**Proteome of CHIP (STUB1) knockout versus wild-type human cancer cells, both treated with 17-AAG**

Human cancer cells lacking CHIP (STUB1) and wild-type cells were both treated with the HSP90 inhibitor 17-AAG, and whole-cell proteins were compared. CHIP is an E3 ubiquitin ligase that cooperates with HSP70 and HSP90 to tag client proteins for proteasomal degradation. Comparing the two lines under the drug shows which proteins depend on CHIP when HSP90 is blocked.

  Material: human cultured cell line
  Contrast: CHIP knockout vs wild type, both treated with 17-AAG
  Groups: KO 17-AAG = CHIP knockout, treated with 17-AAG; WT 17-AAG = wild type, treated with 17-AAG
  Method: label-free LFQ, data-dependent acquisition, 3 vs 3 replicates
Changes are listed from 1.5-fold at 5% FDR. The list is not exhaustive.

Of 4143 proteins compared, 14 were higher and 28 lower in “KO 17-AAG” than in “WT 17-AAG”.

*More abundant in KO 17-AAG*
FNDC3A (Fibronectin type-III domain-containing protein 3A) [Q9Y2H6]: 5.6-fold; PALLD (Palladin) [Q8WX93]: 4.2-fold; NSFL1C (NSFL1 cofactor p47) [Q9UNZ2]: 2.3-fold; RPS29 (Small ribosomal subunit protein uS14) [P62273]: 2.1-fold; CSNK2A1/CSNK2A3 (Casein kinase II subunit alpha) [P68400]: 1.9-fold; UBL3 (Ubiquitin-like protein 3) [O95164]: 1.8-fold; PSMF1 (Proteasome inhibitor PI31 subunit) [Q92530]: 1.8-fold; PRKAR2A (cAMP-dependent protein kinase type II-alpha regulatory subunit) [P13861]: 1.8-fold; LXN (Latexin) [Q9BS40]: 1.7-fold; THYN1 (Thymocyte nuclear protein 1) [Q9P016]: 1.6-fold; PCNA (Proliferating cell nuclear antigen) [P12004]: 1.6-fold; FKBP1A (Peptidyl-prolyl cis-trans isomerase FKBP1A) [P62942]: 1.6-fold; CA12 (Carbonic anhydrase 12) [O43570]: 1.5-fold; FAM162A (Protein FAM162A) [Q96A26]: 1.5-fold.

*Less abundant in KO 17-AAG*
STUB1 (E3 ubiquitin-protein ligase CHIP) [Q9UNE7]: 18-fold; CUL4B (Cullin-4B) [Q13620]: 6.6-fold; RMDN3 (Regulator of microtubule dynamics protein 3) [Q96TC7]: 6.3-fold; ZNF185 (Zinc finger protein 185) [O15231]: 3.2-fold; TK1 (Thymidine kinase, cytosolic) [P04183]: 2.8-fold; MORC2 (ATPase MORC2) [Q9Y6X9]: 2.3-fold; DAG1 (Dystroglycan 1) [Q14118]: 2.1-fold; JMJD6 (Bifunctional arginine demethylase and lysyl-hydroxylase JMJD6) [Q6NYC1]: 2.1-fold; CRABP2 (Cellular retinoic acid-binding protein 2) [P29373]: 2.1-fold; PLS3 (Plastin-3) [P13797]: 1.8-fold; FDXR (NADPH:adrenodoxin oxidoreductase, mitochondrial) [P22570]: 1.7-fold; RDX (Radixin) [P35241]: 1.7-fold; PGRMC1 (Membrane-associated progesterone receptor component 1) [O00264]: 1.7-fold; AIFM1 (Apoptosis-inducing factor 1, mitochondrial) [O95831]: 1.7-fold; NHERF1 (Na(+)/H(+) exchange regulatory cofactor NHE-RF1) [O14745]: 1.7-fold; P4HB (Protein disulfide-isomerase) [P07237]: 1.7-fold; PSMD10 (26S proteasome non-ATPase regulatory subunit 10) [O75832]: 1.7-fold; HPRT1 (Hypoxanthine-guanine phosphoribosyltransferase) [P00492]: 1.7-fold.
LAMP2 (Lysosome-associated membrane glycoprotein 2) [P13473]: 1.6-fold; ACOX1 (Peroxisomal acyl-coenzyme A oxidase 1) [Q15067]: 1.6-fold; FXR1 (RNA-binding protein FXR1) [P51114]: 1.6-fold; PHF6 (PHD finger protein 6) [Q8IWS0]: 1.6-fold; HTATSF1 (17S U2 SnRNP complex component HTATSF1) [O43719]: 1.5-fold; HSPB8 (Heat shock protein beta-8) [Q9UJY1]: 1.5-fold; ARHGDIA (Rho GDP-dissociation inhibitor 1) [P52565]: 1.5-fold.

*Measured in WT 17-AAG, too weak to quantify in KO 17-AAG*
MTRES1 (Mitochondrial transcription rescue factor 1) [Q9P0P8]: 3/3 replicates; PARD3 (Partitioning defective 3 homolog) [Q8TEW0]: 3/3 replicates; UAP1L1 (UDP-N-acetylhexosamine pyrophosphorylase-like protein 1) [Q3KQV9]: 3/3 replicates.

STUB1 is strongly reduced, as expected for the knockout. Many of the other differences match those seen without the drug, including palladin, NSFL1C and PSMF1 up and CUL4B, PGRMC1, LAMP2 and CRABP2 down. This suggests they are a stable feature of the knockout line, possibly including clonal variation, rather than a drug-specific effect.